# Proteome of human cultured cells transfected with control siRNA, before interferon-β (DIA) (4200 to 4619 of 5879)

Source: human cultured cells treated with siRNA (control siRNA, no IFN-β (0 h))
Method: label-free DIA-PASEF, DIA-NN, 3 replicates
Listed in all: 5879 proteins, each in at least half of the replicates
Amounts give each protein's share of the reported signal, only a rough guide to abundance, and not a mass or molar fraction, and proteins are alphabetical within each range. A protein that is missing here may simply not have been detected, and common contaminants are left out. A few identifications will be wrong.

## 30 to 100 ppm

| gene | name |
| --- | --- |
| AAK1 | AP2-associated protein kinase 1 |
| ABHD4 | (Lyso)-N-acylphosphatidylethanolamine lipase |
| ABHD6 | Monoacylglycerol lipase ABHD6 |
| ACP6 | Lysophosphatidic acid phosphatase type 6 |
| ACSM3 | Acyl-coenzyme A synthetase ACSM3, mitochondrial |
| ADD3 | Gamma-adducin |
| ADGRG6 | Adhesion G-protein coupled receptor G6 |
| ADRM1 | Proteasomal ubiquitin receptor ADRM1 |
| AFF4 | AF4/FMR2 family member 4 |
| AGA | N(4)-(beta-N-acetylglucosaminyl)-L-asparaginase |
| AGAP3 | Arf-GAP with GTPase, ANK repeat and PH domain-containing protein 3 |
| AIDA | Axin interactor, dorsalization-associated protein |
| AKT2 | RAC-beta serine/threonine-protein kinase |
| ALG14 | UDP-N-acetylglucosamine transferase subunit ALG14 |
| AMACR | Alpha-methylacyl-CoA racemase |
| ANAPC16 | Anaphase-promoting complex subunit 16 |
| ANKIB1 | Ankyrin repeat and IBR domain-containing protein 1 |
| ANKRD17 | Ankyrin repeat domain-containing protein 17 |
| AP1S1 | AP-1 complex subunit sigma-1A |
| ARFGEF1 | Brefeldin A-inhibited guanine nucleotide-exchange protein 1 |
| ARHGAP5 | Rho GTPase-activating protein 5 |
| ARID1B | AT-rich interactive domain-containing protein 1B |
| ARID2 | AT-rich interactive domain-containing protein 2 |
| ARL4C | ADP-ribosylation factor-like protein 4C |
| ARRDC3 | Arrestin domain-containing protein 3 |
| ATP7A | Copper-transporting ATPase 1 |
| AURKB | Aurora kinase B |
| AVEN | Cell death regulator Aven |
| B3GLCT | Beta-1,3-glucosyltransferase |
| BAIAP2L1 | BAR/IMD domain-containing adapter protein 2-like 1 |
| BCAR1 | Breast cancer anti-estrogen resistance protein 1 |
| BMI1 | Polycomb complex protein BMI-1 |
| BORCS5 | BLOC-1-related complex subunit 5 |
| BPTF | Nucleosome-remodeling factor subunit BPTF |
| BRCC3 | Lys-63-specific deubiquitinase BRCC36 |
| BRD8 | Bromodomain-containing protein 8 |
| BUD31 | Protein BUD31 homolog |
| C6orf47 | Uncharacterized protein C6orf47 |
| CAB39 | Calcium-binding protein 39 |
| CCDC88A | Girdin |
| CCN1 | CCN family member 1 |
| CCNY | Cyclin-Y |
| CDC26 | Anaphase-promoting complex subunit CDC26 |
| CDC37L1 | Hsp90 co-chaperone Cdc37-like 1 |
| CDK5RAP1 | Mitochondrial tRNA methylthiotransferase CDK5RAP1 |
| CEP131 | Centrosomal protein of 131 kDa |
| CEP55 | Centrosomal protein of 55 kDa |
| CERT1 | Ceramide transfer protein |
| CHCHD2 | Coiled-coil-helix-coiled-coil-helix domain-containing protein 2 |
| CHCHD5 | Coiled-coil-helix-coiled-coil-helix domain-containing protein 5 |
| CHPT1 | Cholinephosphotransferase 1 |
| CHRAC1 | Chromatin accessibility complex protein 1 |
| CHST14 | Carbohydrate sulfotransferase 14 |
| CHSY1 | Chondroitin sulfate synthase 1 |
| CLASRP | CLK4-associating serine/arginine rich protein |
| CLCN3 | H(+)/Cl(-) exchange transporter 3 |
| CLMP | CXADR-like membrane protein |
| CLN3 | Battenin |
| CMBL | Carboxymethylenebutenolidase homolog |
| CMTR1 | Cap-specific mRNA (nucleoside-2'-O-)-methyltransferase 1 |
| CNOT9 | CCR4-NOT transcription complex subunit 9 |
| COA1 | Cytochrome c oxidase assembly factor 1 homolog |
| COG3 | Conserved oligomeric Golgi complex subunit 3 |
| COL4A1 | Collagen alpha-1(IV) chain |
| COL6A1 | Collagen alpha-1(VI) chain |
| COMMD8 | COMM domain-containing protein 8 |
| COMMD9 | COMM domain-containing protein 9 |
| COPS7A | COP9 signalosome complex subunit 7a |
| CORO7 | Coronin-7 |
| COX16 | Cytochrome c oxidase assembly protein COX16 homolog, mitochondrial |
| CRELD2 | Protein disulfide isomerase CRELD2 |
| CUL5 | Cullin-5 |
| CWC15 | Spliceosome-associated protein CWC15 homolog |
| CWC22 | Pre-mRNA-splicing factor CWC22 homolog |
| CWF19L1 | CWF19-like protein 1 |
| CXCL3 | C-X-C motif chemokine 3 |
| CXXC1 | CXXC-type zinc finger protein 1 |
| CYFIP2 | Cytoplasmic FMR1-interacting protein 2 |
| CYP20A1 | Cytochrome P450 20A1 |
| CYP4F11 | Cytochrome P450 4F11 |
| CYP4F12 | Cytochrome P450 4F12 |
| CYTH2 | Cytohesin-2 |
| DCAF5 | DDB1- and CUL4-associated factor 5 |
| DCP1A | mRNA-decapping enzyme 1A |
| DDAH2 | Putative hydrolase DDAH2 |
| DFFA | DNA fragmentation factor subunit alpha |
| DHRS13 | Dehydrogenase/reductase SDR family member 13 |
| DHX32 | Putative pre-mRNA-splicing factor ATP-dependent RNA helicase DHX32 |
| DMAC1 | Distal membrane-arm assembly complex protein 1 |
| DNAJC16 | DnaJ homolog subfamily C member 16 |
| DNAJC2 | DnaJ homolog subfamily C member 2 |
| DRAP1 | Dr1-associated corepressor |
| DROSHA | Ribonuclease 3 |
| DTWD2 | tRNA-uridine aminocarboxypropyltransferase 2 |
| DTX3L | E3 ubiquitin-protein ligase DTX3L |
| EDEM3 | ER degradation-enhancing alpha-mannosidase-like protein 3 |
| EFEMP1 | EGF-containing fibulin-like extracellular matrix protein 1 |
| EFR3A | Protein EFR3 homolog A |
| EIF2B1 | Translation initiation factor eIF2B subunit alpha |
| EIF4A2 | Eukaryotic initiation factor 4A-II |
| ELOVL1 | Very long chain fatty acid elongase 1 |
| ELP4 | Elongator complex protein 4 |
| EMC10 | ER membrane protein complex subunit 10 |
| EPHA7 | Ephrin type-A receptor 7 |
| EPHX2 | Bifunctional epoxide hydrolase 2 |
| ERICH1 | Glutamate-rich protein 1 |
| EXOSC3 | Exosome complex component RRP40 |
| EXTL2 | Exostosin-like 2 |
| EZH2 | Histone-lysine N-methyltransferase EZH2 |
| FAM114A2 | Protein FAM114A2 |
| FAM8A1 | Protein FAM8A1 |
| FASTKD1 | FAST kinase domain-containing protein 1, mitochondrial |
| FBXL20 | F-box/LRR-repeat protein 20 |
| FERMT1 | Fermitin family homolog 1 |
| FGFR1 | Fibroblast growth factor receptor 1 |
| FGFR1OP2 | FGFR1 oncogene partner 2 |
| FHL1 | Four and a half LIM domains protein 1 |
| FITM2 | Acyl-coenzyme A diphosphatase FITM2 |
| FKBP7 | Peptidyl-prolyl cis-trans isomerase FKBP7 |
| FLRT3 | Leucine-rich repeat transmembrane protein FLRT3 |
| FLVCR1 | Choline/ethanolamine transporter FLVCR1 |
| FOSL2 | Fos-related antigen 2 |
| FUCA1 | Tissue alpha-L-fucosidase |
| FUCA2 | Plasma alpha-L-fucosidase |
| FYCO1 | FYVE and coiled-coil domain-containing protein 1 |
| GALNT14 | Polypeptide N-acetylgalactosaminyltransferase 14 |
| GLE1 | mRNA export factor GLE1 |
| GLIPR1 | Glioma pathogenesis-related protein 1 |
| GLIPR2 | Golgi-associated plant pathogenesis-related protein 1 |
| GLRX2 | Glutaredoxin-2, mitochondrial |
| GPATCH8 | G patch domain-containing protein 8 |
| GPT2 | Alanine aminotransferase 2 |
| GSTZ1 | Maleylacetoacetate isomerase |
| GTF2E1 | General transcription factor IIE subunit 1 |
| GTF2H2/GTF2H2C | General transcription factor IIH subunit 2 |
| GTF2H4 | General transcription factor IIH subunit 4 |
| GTPBP3 | 5-taurinomethyluridine-[tRNA] synthase subunit GTPB3, mitochondrial |
| GUSB | Beta-glucuronidase |
| GXYLT1 | Glucoside xylosyltransferase 1 |
| HAUS8 | HAUS augmin-like complex subunit 8 |
| HERC2 | E3 ubiquitin-protein ligase HERC2 |
| HID1 | Protein HID1 |
| HPF1 | Histone PARylation factor 1 |
| HSPA12A | Heat shock 70 kDa protein 12A |
| HTRA1 | Serine protease HTRA1 |
| IFIT1 | Antiviral innate immune response effector IFIT1 |
| IFRD2 | Interferon-related developmental regulator 2 |
| IFT74 | Intraflagellar transport protein 74 homolog |
| IGF2BP2 | Insulin-like growth factor 2 mRNA-binding protein 2 |
| IKBKB | Inhibitor of nuclear factor kappa-B kinase subunit beta |
| IL10RB | Interleukin-10 receptor subunit beta |
| IL13RA1 | Interleukin-13 receptor subunit alpha-1 |
| INPP5K | Inositol polyphosphate 5-phosphatase K |
| INTS12 | Integrator complex subunit 12 |
| INTS6 | Integrator complex subunit 6 |
| IPO9 | Importin-9 |
| IREB2 | Iron-responsive element-binding protein 2 |
| IRF2BPL | Probable E3 ubiquitin-protein ligase IRF2BPL |
| ISG15 | Ubiquitin-like protein ISG15 |
| ISY1 | Pre-mRNA-splicing factor ISY1 homolog |
| ISYNA1 | Inositol-3-phosphate synthase 1 |
| KAT7 | Histone acetyltransferase KAT7 |
| KCTD15 | BTB/POZ domain-containing protein KCTD15 |
| KDM5C | Lysine-specific demethylase 5C |
| KIAA0319L | Dyslexia-associated protein KIAA0319-like protein |
| KIF16B | Kinesin-like protein KIF16B |
| KIF21A | Kinesin-like protein KIF21A |
| KIF2C | Kinesin-like protein KIF2C |
| KRAS | GTPase KRas |
| LAMB3 | Laminin subunit beta-3 |
| LANCL2 | LanC-like protein 2 |
| LCMT1 | Leucine carboxyl methyltransferase 1 |
| LENG8 | Leukocyte receptor cluster member 8 |
| LHFPL2 | LHFPL tetraspan subfamily member 2 protein |
| LIG4 | DNA ligase 4 |
| LLGL1 | Lethal(2) giant larvae protein homolog 1 |
| LMTK2 | Serine/threonine-protein kinase LMTK2 |
| LRP8 | Low-density lipoprotein receptor-related protein 8 |
| LRRC40 | Leucine-rich repeat-containing protein 40 |
| LRRC8D | Volume-regulated anion channel subunit LRRC8D |
| LRRFIP2 | Leucine-rich repeat flightless-interacting protein 2 |
| LRWD1 | Leucine-rich repeat and WD repeat-containing protein 1 |
| MAD2L1 | Mitotic spindle assembly checkpoint protein MAD2A |
| MAGED1 | Melanoma-associated antigen D1 |
| MANEA | Glycoprotein endo-alpha-1,2-mannosidase |
| MAP2K7 | Dual specificity mitogen-activated protein kinase kinase 7 |
| MAPK3 | Mitogen-activated protein kinase 3 |
| MBD2 | Methyl-CpG-binding domain protein 2 |
| MBLAC2 | Acyl-coenzyme A thioesterase MBLAC2 |
| MCMBP | Mini-chromosome maintenance complex-binding protein |
| MCRIP1 | Mapk-regulated corepressor-interacting protein 1 |
| MCUB | Calcium uniporter regulatory subunit MCUb, mitochondrial |
| ME3 | NADP-dependent malic enzyme, mitochondrial |
| MED12 | Mediator of RNA polymerase II transcription subunit 12 |
| MED18 | Mediator of RNA polymerase II transcription subunit 18 |
| MED22 | Mediator of RNA polymerase II transcription subunit 22 |
| MED30 | Mediator of RNA polymerase II transcription subunit 30 |
| MEF2D | Myocyte-specific enhancer factor 2D |
| MEST | Mesoderm-specific transcript homolog protein |
| METTL17 | Ribosome assembly protein METTL17, mitochondrial |
| METTL2B | tRNA N(3)-cytidine methyltransferase METTL2B |
| METTL3 | N(6)-adenosine-methyltransferase catalytic subunit METTL3 |
| MFSD8 | Major facilitator superfamily domain-containing protein 8 |
| MIB1 | E3 ubiquitin-protein ligase MIB1 |
| MLST8 | Target of rapamycin complex subunit LST8 |
| MMAA | Methylmalonic aciduria type A protein, mitochondrial |
| MOB1A | MOB kinase activator 1A |
| MORC2 | ATPase MORC2 |
| MRI1 | Methylthioribose-1-phosphate isomerase |
| MRPL33 | Large ribosomal subunit protein bL33m |
| MSI2 | RNA-binding protein Musashi homolog 2 |
| MSRA | Mitochondrial peptide methionine sulfoxide reductase |
| MTNAP1 | Mitochondrial nucleoid-associated protein 1 |
| MVK | Mevalonate kinase |
| MX1 | Interferon-induced GTP-binding protein Mx1 |
| MYCBP2 | E3 ubiquitin-protein ligase MYCBP2 |
| MYL6B | Myosin light chain 6B |
| NAA25 | N-alpha-acetyltransferase 25, NatB auxiliary subunit |
| NAGA | Alpha-N-acetylgalactosaminidase |
| NAPEPLD | N-acyl-phosphatidylethanolamine-hydrolyzing phospholipase D |
| NCAM2 | Neural cell adhesion molecule 2 |
| NCDN | Neurochondrin |
| NCK1 | SH2/SH3 adapter protein NCK1 |
| NDRG3 | Protein NDRG3 |
| NDUFAF1 | Complex I intermediate-associated protein 30, mitochondrial |
| NELFB | Negative elongation factor B |
| NF2 | Merlin |
| NOL4L | Nucleolar protein 4-like |
| NOM1 | Nucleolar MIF4G domain-containing protein 1 |
| NR2C2 | Nuclear receptor subfamily 2 group C member 2 |
| NSMCE2 | E3 SUMO-protein ligase NSE2 |
| NT5C | 5'(3')-deoxyribonucleotidase, cytosolic type |
| NT5DC2 | 5'-nucleotidase domain-containing protein 2 |
| NUB1 | NEDD8 ultimate buster 1 |
| NUDT16L1 | Tudor-interacting repair regulator protein |
| NUP37 | Nucleoporin Nup37 |
| NVL | Nuclear valosin-containing protein-like |
| ORC2 | Origin recognition complex subunit 2 |
| ORC4 | Origin recognition complex subunit 4 |
| OSGEPL1 | tRNA N6-adenosine threonylcarbamoyltransferase, mitochondrial |
| OTUD4 | OTU domain-containing protein 4 |
| OTULIN | Ubiquitin thioesterase otulin |
| PACSIN3 | Protein kinase C and casein kinase substrate in neurons protein 3 |
| PATJ | InaD-like protein |
| PCED1B | PC-esterase domain-containing protein 1B |
| PCID2 | PCI domain-containing protein 2 |
| PCIF1 | mRNA (2'-O-methyladenosine-N(6)-)-methyltransferase |
| PCYT2 | Ethanolamine-phosphate cytidylyltransferase |
| PDK3 | [Pyruvate dehydrogenase (acetyl-transferring)] kinase isozyme 3, mitochondrial |
| PDSS2 | All trans-polyprenyl-diphosphate synthase PDSS2 |
| PEA15 | Astrocytic phosphoprotein PEA-15 |
| PHAX | Phosphorylated adapter RNA export protein |
| PHC2 | Polyhomeotic-like protein 2 |
| PHIP | PH-interacting protein |
| PHRF1 | PHD and RING finger domain-containing protein 1 |
| PIH1D1 | PIH1 domain-containing protein 1 |
| PIK3C3 | Phosphatidylinositol 3-kinase catalytic subunit type 3 |
| PISD | Phosphatidylserine decarboxylase proenzyme, mitochondrial |
| PKP4 | Plakophilin-4 |
| PLD2 | Phospholipase D2 |
| PLEKHA7 | Pleckstrin homology domain-containing family A member 7 |
| PLK1 | Serine/threonine-protein kinase PLK1 |
| POLG | DNA polymerase subunit gamma-1 |
| POLR1F | DNA-directed RNA polymerase I subunit RPA43 |
| POLR2G | DNA-directed RNA polymerase II subunit RPB7 |
| POLR2I | DNA-directed RNA polymerase II subunit RPB9 |
| POLR3C | DNA-directed RNA polymerase III subunit RPC3 |
| POLR3E | DNA-directed RNA polymerase III subunit RPC5 |
| POMGNT1 | Protein O-linked-mannose beta-1,2-N-acetylglucosaminyltransferase 1 |
| POMK | Protein O-mannose kinase |
| POP7 | Ribonuclease P protein subunit p20 |
| PPHLN1 | Periphilin-1 |
| PPIL3 | Peptidyl-prolyl cis-trans isomerase-like 3 |
| PPM1B | Protein phosphatase 1B |
| PPP2R5D | Serine/threonine-protein phosphatase 2A 56 kDa regulatory subunit delta isoform |
| PPP2R5E | Serine/threonine-protein phosphatase 2A 56 kDa regulatory subunit epsilon isoform |
| PPP3R1 | Calcineurin subunit B type 1 |
| PPP6R1 | Serine/threonine-protein phosphatase 6 regulatory subunit 1 |
| PRAG1 | Inactive tyrosine-protein kinase PRAG1 |
| PRRC2A | Protein PRRC2A |
| PSEN2 | Presenilin-2 |
| PTCD2 | Pentatricopeptide repeat-containing protein 2, mitochondrial |
| PTDSS1 | Phosphatidylserine synthase 1 |
| PTPRS | Receptor-type tyrosine-protein phosphatase S |
| PTTG1IP | Pituitary tumor-transforming gene 1 protein-interacting protein |
| PURB | Transcriptional regulator protein Pur-beta |
| PXN | Paxillin |
| PYCARD | Apoptosis-associated speck-like protein containing a CARD |
| PYCR3 | Pyrroline-5-carboxylate reductase 3 |
| QNG1 | Queuosine 5'-phosphate N-glycosylase/hydrolase |
| R3HCC1 | R3H and coiled-coil domain-containing protein 1 |
| RABL6 | Rab-like protein 6 |
| RASA2 | Ras GTPase-activating protein 2 |
| RASSF2 | Ras association domain-containing protein 2 |
| RBM24 | RNA-binding protein 24 |
| RBM33 | RNA-binding protein 33 |
| RBM5 | RNA-binding protein 5 |
| RBMXL1 | RNA binding motif protein, X-linked-like-1 |
| RETREG2 | Reticulophagy regulator 2 |
| RMC1 | Regulator of MON1-CCZ1 complex |
| RMDN2 | Regulator of microtubule dynamics protein 2 |
| RNF167 | E3 ubiquitin-protein ligase RNF167 |
| RNF2 | E3 ubiquitin-protein ligase RING2 |
| RNF31 | E3 ubiquitin-protein ligase RNF31 |
| RPTOR | Regulatory-associated protein of mTOR |
| RTCA | RNA 3'-terminal phosphate cyclase |
| SACS | Sacsin |
| SAP30BP | SAP30-binding protein |
| SCYL2 | SCY1-like protein 2 |
| SDE2 | Splicing regulator SDE2 |
| SERPINB8 | Serpin B8 |
| SFSWAP | Splicing factor, suppressor of white-apricot homolog |
| SGCE | Epsilon-sarcoglycan |
| SH3BP4 | SH3 domain-binding protein 4 |
| SHKBP1 | SH3KBP1-binding protein 1 |
| SIRPA | Tyrosine-protein phosphatase non-receptor type substrate 1 |
| SLC37A4 | Glucose-6-phosphate exchanger SLC37A4 |
| SLC39A6 | Zinc transporter ZIP6 |
| SLC46A1 | Proton-coupled folate transporter |
| SLC6A15 | Sodium-dependent neutral amino acid transporter B(0)AT2 |
| SLX9 | Ribosome biogenesis protein SLX9 homolog |
| SMG9 | Nonsense-mediated mRNA decay factor SMG9 |
| SMNDC1 | Survival of motor neuron-related-splicing factor 30 |
| SNAP25 | Synaptosomal-associated protein 25 |
| SNF8 | Vacuolar-sorting protein SNF8 |
| SNTB1 | Beta-1-syntrophin |
| SPDL1 | Protein Spindly |
| SPG7 | Mitochondrial inner membrane m-AAA protease component paraplegin |
| SPRY4 | Protein sprouty homolog 4 |
| SRFBP1 | Serum response factor-binding protein 1 |
| SRPK2 | SRSF protein kinase 2 |
| SS18 | Protein SSXT |
| STAU2 | Double-stranded RNA-binding protein Staufen homolog 2 |
| STC2 | Stanniocalcin-2 |
| STK10 | Serine/threonine-protein kinase 10 |
| SVIP | Small VCP/p97-interacting protein |
| SYAP1 | Synapse-associated protein 1 |
| SYNM | Synemin |
| TAGLN | Transgelin |
| TAOK2 | Serine/threonine-protein kinase TAO2 |
| TAPT1 | Transmembrane anterior posterior transformation protein 1 homolog |
| TBC1D10B | TBC1 domain family member 10B |
| TBC1D20 | TBC1 domain family member 20 |
| TBP | TATA-box-binding protein |
| TCAF1 | TRPM8 channel-associated factor 1 |
| TDP2 | Tyrosyl-DNA phosphodiesterase 2 |
| TFE3 | Transcription factor E3 |
| TGFBR1 | TGF-beta receptor type-1 |
| TIA1 | Cytotoxic granule associated RNA binding protein TIA1 |
| TLCD1 | TLC domain-containing protein 1 |
| TLN2 | Talin-2 |
| TMA16 | Translation machinery-associated protein 16 |
| TMEM168 | Transmembrane protein 168 |
| TMEM184A | Transmembrane protein 184A |
| TMEM223 | Transmembrane protein 223 |
| TMEM263 | Transmembrane protein 263 |
| TMEM68 | DGAT1/2-independent enzyme synthesizing storage lipids |
| TMEM9 | Proton-transporting V-type ATPase complex assembly regulator TMEM9 |
| TMLHE | Trimethyllysine dioxygenase, mitochondrial |
| TOE1 | Target of EGR1 protein 1 |
| TPRKB | EKC/KEOPS complex subunit TPRKB |
| TPX2 | Targeting protein for Xklp2 |
| TRAPPC13 | Trafficking protein particle complex subunit 13 |
| TRAPPC5 | Trafficking protein particle complex subunit 5 |
| TRIM26 | Tripartite motif-containing protein 26 |
| TRIM27 | Zinc finger protein RFP |
| TRIM33 | E3 ubiquitin-protein ligase TRIM33 |
| TRIML2 | Probable E3 ubiquitin-protein ligase TRIML2 |
| TRIP6 | Thyroid receptor-interacting protein 6 |
| TRPM4 | Transient receptor potential cation channel subfamily M member 4 |
| TSPY9/TSPY2/TSPY3/… | Testis-specific Y-encoded protein 9 |
| TTC13 | Tetratricopeptide repeat protein 13 |
| TTC27 | Tetratricopeptide repeat protein 27 |
| TTC38 | Tetratricopeptide repeat protein 38 |
| TTC4 | Tetratricopeptide repeat protein 4 |
| TTC7A | Tetratricopeptide repeat protein 7A |
| TTI1 | TELO2-interacting protein 1 homolog |
| TUBGCP3 | Gamma-tubulin complex component 3 |
| TWNK | Twinkle mtDNA helicase |
| TXNL4A | Thioredoxin-like protein 4A |
| UACA | Uveal autoantigen with coiled-coil domains and ankyrin repeats |
| UBA5 | Ubiquitin-like modifier-activating enzyme 5 |
| UBE2D3/UBE2D2 | Ubiquitin-conjugating enzyme E2 D3 |
| UBE2L6 | Ubiquitin/ISG15-conjugating enzyme E2 L6 |
| UBQLN1 | Ubiquilin-1 |
| UGCG | Ceramide glucosyltransferase |
| UHRF1 | E3 ubiquitin-protein ligase UHRF1 |
| UNG | Uracil-DNA glycosylase |
| UQCC1 | Ubiquinol-cytochrome c reductase complex assembly factor 1 |
| URI1 | Unconventional prefoldin RPB5 interactor 1 |
| USP15 | Ubiquitin carboxyl-terminal hydrolase 15 |
| USP19 | Ubiquitin carboxyl-terminal hydrolase 19 |
| USP34 | Ubiquitin carboxyl-terminal hydrolase 34 |
| VARS2 | Valine--tRNA ligase, mitochondrial |
| VEZF1 | Vascular endothelial zinc finger 1 |
| VPS18 | Vacuolar protein sorting-associated protein 18 homolog |
| VPS37C | Vacuolar protein sorting-associated protein 37C |
| VPS53 | Vacuolar protein sorting-associated protein 53 homolog |
| VPS72 | Vacuolar protein sorting-associated protein 72 homolog |
| VRK3 | Serine/threonine-protein kinase VRK3 |
| VTI1A | Vesicle transport through interaction with t-SNAREs homolog 1A |
| WASL | Actin nucleation-promoting factor WASL |
| WDR6 | tRNA (34-2'-O)-methyltransferase regulator WDR6 |
| WDR7 | WD repeat-containing protein 7 |
| WDR91 | WD repeat-containing protein 91 |
| XXYLT1 | Xyloside xylosyltransferase 1 |
| YAP1 | Transcriptional coactivator YAP1 |
| YEATS4 | YEATS domain-containing protein 4 |
| YIF1B | Protein YIF1B |
| YY1 | Transcriptional repressor protein YY1 |
| ZDHHC3 | Palmitoyltransferase ZDHHC3 |
| ZNF24 | Zinc finger protein 24 |
| ZNF281 | Zinc finger protein 281 |
| ZNF384 | Zinc finger protein 384 |
| ZNF574 | Zinc finger protein 574 |
| ZNF598 | E3 ubiquitin-protein ligase ZNF598 |
| ZNFX1 | NFX1-type zinc finger-containing protein 1 |
| ZPR1 | Zinc finger protein ZPR1 |
| ZSWIM8 | Zinc finger SWIM domain-containing protein 8 |

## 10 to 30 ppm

| gene name | description |
| --- | --- |
| CTU1 | Cytoplasmic tRNA 2-thiolation protein 1 |